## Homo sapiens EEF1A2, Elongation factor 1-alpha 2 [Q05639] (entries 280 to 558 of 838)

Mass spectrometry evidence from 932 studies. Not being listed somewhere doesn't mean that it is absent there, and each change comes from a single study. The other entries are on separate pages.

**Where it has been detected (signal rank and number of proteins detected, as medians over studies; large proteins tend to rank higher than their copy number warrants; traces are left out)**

* iPSC-derived cardiac cells — #1200 of 6800 (1 study)
* LP-1 cells — #1300 of 8100 (1 study)
* placenta barrier model — #1200 of 7000 (1 study)
* Ramos cells — #940 of 4500 (3 studies, 120 to 2500)
* THP-1 cells (Homo sapiens with Semliki Forest virus) — #990 of 4900 (1 study)
* cortical plate — #720 of 2600 (1 study)
* MDA-MB-435 cells — #640 of 2000 (1 study)
* H1688 cells — #660 of 2200 (1 study)
* Huh7 cells — #1200 of 6900 (8 studies, middle half 590 to 2800)
* cultured cancer cells — #1300 of 8300 (1 study)
* organotypic epidermis — #1200 of 6700 (1 study)
* MNT-1 cells — #880 of 3600 (1 study)
* exocrine pancreas — #1200 of 5800 (2 studies, 8 to 2300)
* 2-cell embryo — #1200 of 6100 (1 study)
* Capan-2 cells — #770 of 2400 (3 studies, 260 to 840)
* differentiated neural progenitor cells — #1200 of 5900 (1 study)
* A549-hACE2 cells (Homo sapiens with Severe acute respiratory syndrome coronavirus 2) — #1300 of 6700 (1 study)
* A375 cells — #1200 of 5500 (11 studies, middle half 900 to 2000)
* HepaRG cells — #760 of 2200 (3 studies, 670 to 1100)
* PL45 cells — #820 of 2500 (1 study)
* A549-hACE2 cells — #1400 of 6700 (1 study)
* A673 cells — #1300 of 5900 (2 studies, 17 to 2600)
* epidermal keratinocytes — #980 of 3400 (2 studies, 380 to 1600)
* PC-3 and PC-3M cells — #860 of 2600 (1 study)
* bone marrow mesenchymal stem cells — #1100 of 4000 (1 study)
* proximal tubular epithelial cells — #1400 of 6400 (1 study)
* H226 cells — #960 of 3100 (1 study)
* SK-HEP-1 cells — #1000 of 3600 (1 study)
* THP-1 macrophages — #1200 of 4800 (7 studies, 92 to 2000)
* 293T cells (Homo sapiens with Severe acute respiratory syndrome coronavirus 2) — #1500 of 7600 (1 study)
* cholangiocytes — #1500 of 7500 (1 study)
* Flp-In 293 cells — #1500 of 7700 (1 study)
* UPMD2 cells — #990 of 3200 (1 study)
* THP-1 cells — #1300 of 5100 (7 studies, 600 to 3900)
* A549 cells (Homo sapiens with Human adenovirus C serotype 5) — #1300 of 5600 (1 study)
* brain microvascular endothelial cells — #1400 of 5900 (2 studies, 550 to 2200)
* medulloblastoma — #1600 of 7700 (2 studies, 14 to 3100)
* skin organoid epidermis — #1500 of 7100 (1 study)
* GAMG cells — #1500 of 7000 (2 studies, 340 to 2700)
* 143B cells — #1200 of 4500 (1 study)
* SK-N-SH cells (Homo sapiens with Japanese encephalitis virus) — #1000 of 3200 (1 study)
* HCC38 cells — #560 of 960 (1 study)
* glioblastoma cells — #1500 of 6800 (4 studies, 420 to 2900)
* gastric cancer cell lines — #1600 of 7500 (1 study)
* SK-N-SH cells (Homo sapiens with West Nile virus) — #1100 of 3200 (1 study)
* HEK293 cells — #1400 of 5300 (38 studies, middle half 500 to 1800)
* myotubes — #950 of 2500 (1 study)
* cancer cell lines — #1600 of 6900 (2 studies, 1200 to 2000)
* frontal lobe — #1000 of 3000 (1 study)
* ERα-CALUX cells — #1300 of 4700 (1 study)
* trophoblast stem cells — #1400 of 5200 (2 studies, 740 to 2000)
* OVCAR-3 cells — #1800 of 8700 (2 studies, 1400 to 2200)
* Expi293F cells — #1100 of 3400 (1 study)
* colorectal tumor — #1700 of 8000 (2 studies, 450 to 3000)
* lung adenocarcinoma cells — #1600 of 7100 (2 studies, 960 to 2300)
* motor cortex — #1100 of 3000 (1 study)
* HepG2 cells — #1700 of 7200 (13 studies, middle half 660 to 3400)
* UPMM3 cells — #1100 of 3200 (1 study)
* MDA-MB-231-LM2 cells — #1500 of 5600 (1 study)
* SK-N-SH cells — #1100 of 3300 (1 study)
* neural progenitor cells — #1500 of 5700 (5 studies, 57 to 2400)
* blastocyst — #1500 of 5800 (1 study)
* HT-29 cells — #1700 of 6800 (5 studies, 830 to 2400)
* UM-UC-3 cells — #1300 of 4100 (2 studies, 740 to 1900)
* KM12 cells — #1700 of 6700 (1 study)
* NT2-D1 cells — #1400 of 4800 (1 study)
* MKN cells — #990 of 2200 (1 study)
* A549-ACE2 cells (Homo sapiens with Severe acute respiratory syndrome coronavirus 2) — #1600 of 5700 (3 studies, 310 to 2200)
* sperm — #1500 of 5000 (3 studies, 540 to 3200)
* A549-ACE2 cells — #1600 of 5700 (3 studies, 300 to 2100)
* 293T cells — #1500 of 5400 (2 studies, 1500 to 1600)
* iPSC-derived neuronal cells — #1900 of 7600 (1 study)
* HSC-6 cells — #1200 of 3200 (1 study)
* MDA-MB-231 cells — #1500 of 5100 (21 studies, middle half 680 to 2200)
* LNCaP-abl cells — #930 of 1900 (1 study)
* embryonic stem cells — #1700 of 6200 (4 studies, 44 to 3400)
* prostate tumor orthograft (Homo sapiens with Mus musculus) — #1200 of 3000 (1 study)
* HCCLM3 cells — #1700 of 5800 (1 study)
* KM12SM cells — #1800 of 6700 (1 study)
* PEO1 cells — #1800 of 6300 (1 study)
* outer annulus fibrosus — #860 of 1500 (1 study)
* oocytes — #970 of 1900 (1 study)
* Patu-T cells — #1200 of 2800 (1 study)
* iPSC-derived dopaminergic neurons — #2100 of 8800 (1 study)
* stem cell-derived islets — #1500 of 4700 (1 study)
* stem cell-derived cerebral organoids — #1700 of 5600 (1 study)
* LS1034 cells — #2000 of 7900 (1 study)
* bone marrow stromal stem cells — #1400 of 3700 (1 study)
* craniopharyngioma — #1400 of 3600 (1 study)
* ventricular zone — #1200 of 2600 (1 study)
* NBL-S cells — #1500 of 3900 (1 study)
* SW1710 cells — #1200 of 2500 (1 study)
* T24 cells — #1600 of 4400 (4 studies, 260 to 2100)
* brainstem organoids — #1300 of 3000 (1 study)
* HT-1080 cells — #1700 of 5000 (5 studies, 250 to 2600)
* SW1463 cells — #2200 of 8600 (1 study)
* CuFi-5 cells — #1500 of 3700 (1 study)
* hepatocyte spheroids — #1400 of 3100 (2 studies, 1300 to 1500)
* U-87 MG cells — #2100 of 7400 (1 study)
* pancreatic tumor — #2300 of 8200 (2 studies, 1400 to 3100)
* colon — #1200 of 2300 (3 studies, 120 to 4600)
* HPAC cells — #1200 of 2200 (2 studies, 1100 to 1300)
* melanoma — #2200 of 7300 (1 study)
* K562 cells — #1900 of 5600 (15 studies, middle half 1600 to 2400)
* MDA-MB-468 cells — #2000 of 6200 (4 studies, 1400 to 4100)
* SK-N-SH cells (Homo sapiens with Severe acute respiratory syndrome coronavirus 2) — #1700 of 4600 (1 study)
* urinary bladder — #1400 of 3100 (2 studies, 740 to 2100)
* ReN-derived astrocytes — #1200 of 2300 (1 study)
* HEK293T cells (Homo sapiens with Severe acute respiratory syndrome coronavirus 2) — #1900 of 5200 (1 study)
* DAOY cells — #2000 of 5900 (2 studies, 1300 to 2800)
* MUTZ-3 cells — #1700 of 4200 (1 study)
* MDA-MB-436 cells — #1100 of 1600 (1 study)
* B-ALL cells — #1100 of 1800 (1 study)
* Ishikawa cells — #1700 of 3900 (1 study)
* glioblastoma stem cells — #1400 of 2900 (2 studies, 1200 to 1700)
* keratinocytes — #1700 of 4200 (2 studies, 1200 to 2300)
* EA.hy926 cells — #2400 of 7900 (2 studies, 2100 to 2700)
* neuroepithelial stem cells — #1600 of 3200 (1 study)
* hepatocytes — #1500 of 3200 (2 studies, 1400 to 1700)
* astrocytes — #1700 of 4000 (3 studies, 360 to 2800)
* lung tumor — #2200 of 6600 (3 studies, 210 to 3100)
* Jurkat cells — #2500 of 8400 (3 studies, 810 to 3700)
* blood neutrophils — #1800 of 4100 (3 studies, 590 to 2500)
* Caco-2 cells — #1900 of 4800 (4 studies, 1400 to 4400)
* DLD-1 cells — #1700 of 3800 (6 studies, 650 to 2000)
* U251 cells — #2300 of 6600 (2 studies, 1500 to 3100)
* HEK293 Flp-In cells — #2600 of 8400 (1 study)
* cervical squamous cell carcinoma cells — #2300 of 6300 (1 study)
* NLF cells — #1700 of 3600 (1 study)
* mitral valve — #1600 of 3000 (1 study)
* Huh7 cells (Homo sapiens with Severe acute respiratory syndrome coronavirus 2) — #2300 of 5900 (2 studies, 1400 to 3200)
* mesenchymal stem cells — #2400 of 6300 (1 study)
* fibroblasts — #2600 of 7500 (2 studies, 59 to 5100)
* prostate — #2100 of 4700 (2 studies, 150 to 4000)
* RKO cells — #1600 of 2700 (3 studies, 3 to 3500)
* HFF-1 cells (Homo sapiens with Human betaherpesvirus 5) — #2200 of 5100 (1 study)
* HPNE cells — #1600 of 2600 (2 studies, 58 to 3200)
* NALM-6 cells — #2900 of 8100 (1 study)
* AsPC-1 cells — #2000 of 4000 (1 study)
* bronchial epithelial cells — #2400 of 5500 (1 study)
* MKN45 cells — #1600 of 2400 (1 study)
* oral squamous cell carcinoma — #2200 of 4600 (1 study)
* iPSC-derived macrophages — #2700 of 6400 (2 studies, 400 to 4900)
* H460 cells — #2300 of 4800 (2 studies, 160 to 4400)
* bladder cancer cell lines — #2300 of 4900 (1 study)
* MCF10A cells — #2900 of 7200 (5 studies, 56 to 4400)
* SK-N-BE(2) cells — #2700 of 6600 (2 studies, 310 to 5200)
* astrocytes (Homo sapiens with Severe acute respiratory syndrome coronavirus 2) — #2600 of 5600 (1 study)
* glioblastoma primary cells — #1900 of 3200 (1 study)
* LS180 cells — #3600 of 11000 (1 study)
* OECM-1 cells — #2800 of 6700 (1 study)
* Caco-2 cells (Homo sapiens with Severe acute respiratory syndrome coronavirus 2) — #2700 of 6100 (2 studies, 2400 to 3100)
* HFF-1 cells — #2900 of 7200 (2 studies, 2800 to 3100)
* MD55A3 cells — #3000 of 7700 (1 study)
* H1944 cells — #1800 of 2700 (1 study)
* OKF6/TERT1 cells — #2300 of 4100 (1 study)
* Hep3B2.1-7 cells — #2800 of 6600 (1 study)
* N/TERT-1 keratinocytes — #2900 of 6900 (1 study)
* HUVEC — #2900 of 6500 (3 studies, 1100 to 4300)
* SW480 and SW620 cells — #2200 of 3700 (1 study)
* astrocytes (Homo sapiens with Human immunodeficiency virus 1 with Severe acute respiratory syndrome coronavirus 2) — #2800 of 5600 (1 study)
* induced pluripotent stem cells — #3300 of 7700 (11 studies, middle half 1700 to 3800)
* CHME3 cells — #2300 of 3800 (1 study)
* SCC-25 cells — #2100 of 3300 (1 study)
* MelJuso cells — #2200 of 3400 (1 study)
* cartilage chondrocytes — #2100 of 3100 (1 study)
* HPAF-II cells — #2400 of 3800 (2 studies, 1300 to 3400)
* lung — #2600 of 4700 (5 studies, 110 to 4400)
* KG-1 cells — #3000 of 6000 (1 study)
* bronchial epithelial cells (Homo sapiens with Severe acute respiratory syndrome coronavirus 2) — #2900 of 5400 (1 study)
* A431 cells — #2900 of 5200 (2 studies, 660 to 5100)
* bronchial epithelial cells (Homo sapiens with Severe acute respiratory syndrome-related coronavirus) — #2900 of 5400 (1 study)
* SKM-1 cells — #3100 of 6000 (1 study)
* SK-MEL-28 cells — #4300 of 11000 (1 study)
* Ewing sarcoma xenograft tumors (Homo sapiens with Mus musculus) — #3100 of 5600 (1 study)
* Mono-Mac-6 cells — #3200 of 6000 (1 study)
* H9 embryonic stem cells — #2800 of 4600 (1 study)
* KBM-7 cells — #3700 of 7500 (1 study)
* 1321N1 cells — #4400 of 11000 (1 study)
* pancreatic stellate cells — #2800 of 4200 (1 study)
* pancreatic duct-like organoids — #2800 of 4200 (1 study)
* thoracic aorta — #3600 of 6800 (1 study)
* HBEC3-KT cells — #3000 of 4600 (1 study)
* PLB-985 cells — #3400 of 5900 (1 study)
* granulosa cells — #3000 of 4600 (1 study)
* foreskin fibroblasts — #3800 of 7200 (1 study)
* occipital artery — #2900 of 4200 (1 study)
* embryoid bodies — #3800 of 7200 (1 study)
* HEL cells — #3400 of 5500 (1 study)
* pancreas — #3700 of 6300 (2 studies, 3400 to 3900)
* leukemic stem/progenitor cells — #4100 of 7800 (1 study)
* intestinal epithelial cell monolayers — #3400 of 5500 (1 study)
* HFFF2 cells — #3900 of 6700 (1 study)
* esophagus — #3700 of 5900 (2 studies, 3300 to 4000)
* exocrine pancreas parenchyma — #3700 of 5900 (1 study)
* Flp-In T-REx 293 cells — #4400 of 8300 (1 study)
* WM239A cells — #4100 of 7100 (1 study)
* kidney tubular epithelial cells — #4700 of 9200 (1 study)
* hTERT RPE-1 cells — #4200 of 7100 (1 study)
* mobilized peripheral blood CD34+ cells — #4500 of 8300 (1 study)
* trophectoderm-like cells — #4800 of 8600 (1 study)
* pluripotent stem cells — #3900 of 5600 (1 study)
* jejunal enteroids — #4300 of 6700 (1 study)
* RS4;11 cells — #4000 of 5800 (1 study)
* iPSC-derived retinal pigment epithelium — #4700 of 7600 (1 study)
* MM6 cells — #4100 of 5900 (1 study)
* retinal pigment epithelium — #4600 of 7100 (1 study)
* lymphoma cell lines — #5200 of 9100 (1 study)
* ovarian tumor — #5000 of 8100 (2 studies, 4900 to 5100)
* municipal wastewater influent (microbial community with Homo sapiens) — #5400 of 9000 (1 study)
* IMR-90 cells — #5000 of 7500 (1 study)

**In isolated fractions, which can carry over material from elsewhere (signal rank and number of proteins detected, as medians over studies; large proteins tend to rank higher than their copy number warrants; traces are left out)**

* HEK293F cells, cytoplasm — #5 of 5700 (1 study)
* NGP cells, plasma membrane — #11 of 5500 (1 study)
* pancreatic cancer cell lines, nucleus — #8 of 2800 (1 study)
* NCCIT cells, membranes — #13 of 3400 (1 study)
* pancreatic cancer cell lines, cell surface — #15 of 3600 (1 study)
* SH-SY5Y cells, extracellular neuromelanin-like granules — #24 of 1900 (1 study)
* fibroblasts, cytosol (Homo sapiens with Murine respirovirus) — #45 of 5900 (1 study)
* fibroblasts, cytosol — #49 of 6100 (1 study)
* Kelly cells, plasma membrane — #45 of 3400 (1 study)
* SK-N-BE(2)-C cells, plasma membrane — #61 of 4900 (1 study)
* bronchial epithelial cells, mucus — #55 of 4000 (1 study)
* fibroblasts, organelles (Homo sapiens with Murine respirovirus) — #75 of 6700 (1 study)
* liver, RIPA-insoluble fraction — #41 of 1600 (1 study)
* fibroblasts, organelles — #87 of 6700 (1 study)
* nasal epithelial cells, mucus — #68 of 4000 (1 study)
* HEK293T cells, lysosomes — #58 of 2600 (1 study)
* IMR-5 cells, plasma membrane — #77 of 4500 (1 study)
* C-33 A cells, cytoplasm — #55 of 2300 (1 study)
* NBL-S cells, plasma membrane — #80 of 4800 (1 study)
* HEK293T cells, microsomes — #93 of 6400 (1 study)
* K562 cells, lysosomal insoluble fraction — #70 of 3600 (1 study)
* NB-EBC1 cells, plasma membrane — #88 of 5000 (1 study)
* HEK293F cells, nucleus — #91 of 5100 (1 study)
* SiHa cells, cytoplasm — #62 of 2200 (1 study)
* NLF cells, plasma membrane — #97 of 4300 (1 study)
* SH-SY5Y cells, plasma membrane — #110 of 4600 (1 study)
* brain white matter, myelin — #110 of 4600 (1 study)
* substantia nigra pars compacta, neuromelanin granules — #54 of 1200 (1 study)
* SK-N-AS cells, plasma membrane — #120 of 4400 (1 study)
* liver, RIPA-soluble fraction — #95 of 2200 (1 study)
* iPSC-derived cardiomyocytes, culture medium — #80 of 1500 (1 study)
* fibroblasts, nucleus (Homo sapiens with Murine respirovirus) — #170 of 6600 (1 study)
* skeletal muscle, mitochondria-enriched fraction — #69 of 1100 (1 study)
* 16HBE14o- cells, microvesicles — #140 of 3800 (1 study)
* MDA-MB-231 cells, mitochondria — #110 of 2100 (1 study)
* B cells, cell surface — #46 of 380 (1 study)
* B cells, cell surface (Homo sapiens with Human gammaherpesvirus 4) — #48 of 410 (1 study)
* fibroblasts, nucleus — #190 of 6600 (1 study)
* BJAB cells, cell surface — #74 of 940 (1 study)
* brain, extracellular matrix — #88 of 1200 (1 study)
* 16HBE14o- cells, microvesicles (Homo sapiens with Mycobacteroides abscessus) — #170 of 4500 (1 study)
* HF-TERT fibroblasts, cell surface (Homo sapiens with human cytomegalovirus) — #110 of 1700 (1 study)
* retina, extracellular vesicles — #95 of 1300 (1 study)
* HPDE6-C7 cells, cell-derived extracellular matrix — #66 of 570 (1 study)
* frontal cortex, high-speed pellet — #93 of 1100 (1 study)
* MRC-5 cells, membranes — #85 of 870 (1 study)
* brain, total lysate — #100 of 1100 (1 study)
* HCT116 cells, membranes — #200 of 3800 (1 study)
* HUVEC, extracellular vesicles (Homo sapiens with Zika virus) — #84 of 660 (1 study)
* MHCCLM3 cells, extracellular vesicles — #130 of 1500 (1 study)
* frontal cortex, sarkosyl-insoluble fraction — #170 of 2100 (1 study)
* hippocampus, extracellular vesicles — #110 of 870 (1 study)
* MHCC97L cells, extracellular vesicles — #150 of 1500 (1 study)
* lung adenocarcinoma cell lines, membranes — #180 of 2200 (1 study)
* white matter, extracellular vesicles — #240 of 3500 (1 study)
* frontal cortex, extracellular matrix — #120 of 900 (1 study)
* left ventricle, extracellular matrix — #56 of 190 (1 study)
* HCC4018 cells, culture medium — #160 of 1500 (1 study)
* NCI-H2081 cells, culture medium — #160 of 1400 (1 study)
* H69AR cells, membranes — #120 of 830 (1 study)
* subventricular zone, extracellular matrix — #110 of 700 (1 study)
* angular gyrus, Sarkosyl-soluble fraction — #270 of 4000 (1 study)
* MCF-7 cells, extracellular vesicles — #210 of 2300 (2 studies, 160 to 260)
* H3255 cells, culture medium — #130 of 840 (1 study)
* 16HBE14o- cells, extracellular vesicles — #160 of 1200 (1 study)
* HCC4006 cells, culture medium — #140 of 850 (1 study)
* HCT116 cells, cytoplasm — #260 of 3000 (2 studies, 120 to 400)
* cerebral cortex, insoluble fraction — #160 of 1200 (1 study)